Title: Syt5 Synaptotagmin-5, Rattus norvegicus

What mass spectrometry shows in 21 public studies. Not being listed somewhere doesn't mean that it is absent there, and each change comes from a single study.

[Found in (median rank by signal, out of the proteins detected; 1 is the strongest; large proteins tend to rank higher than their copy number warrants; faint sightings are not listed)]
neurointermediate lobe of pituitary — no. 900 of 7400 (2 studies, 850 to 950)
INS-1E cells — no. 1300 of 10000 (1 study)
INS-1 cells — no. 1500 of 5000 (1 study)
lateral septum — no. 1400 of 3800 (1 study)
cultured neuronal cells — no. 2200 of 6300 (1 study)
medial amygdala — no. 2200 of 4500 (1 study)
hippocampus — no. 2800 of 6800 (4 studies, 2000 to 3200)
INS-1 832/13 cells — no. 1900 of 3200 (1 study)
frontal cortex — no. 3000 of 5800 (2 studies, 2900 to 3200)
medial prefrontal cortex — no. 2700 of 4500 (1 study)
cerebellum molecular layer — no. 2900 of 5100 (1 study)
spinal cord — no. 3600 of 6000 (2 studies, 2400 to 4900)

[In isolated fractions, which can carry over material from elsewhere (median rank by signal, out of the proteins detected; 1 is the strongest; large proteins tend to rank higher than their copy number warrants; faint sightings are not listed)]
brain, synaptic vesicles — no. 120 of 2300 (2 studies, 47 to 200)
hippocampus, synaptosomes — no. 140 of 2100 (1 study)
INS-1E cells, membranes — no. 610 of 9300 (1 study)
INS-1E cells, nucleus — no. 1300 of 9300 (1 study)
cultured neurons, membranes — no. 670 of 2300 (1 study)

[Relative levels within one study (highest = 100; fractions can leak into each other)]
fractions of INS-1E cells: membranes 100, nucleus 57, whole 41, cytoplasm 2

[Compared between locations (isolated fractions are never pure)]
synaptic vesicle fraction vs synaptosome fraction — Rattus norvegicus brain — 13× higher (n=3)
cytoplasm vs total lysate — Rattus norvegicus INS-1E cells — 28× lower (n=3)
membrane fraction vs total lysate — Rattus norvegicus INS-1E cells — 2× higher (n=3)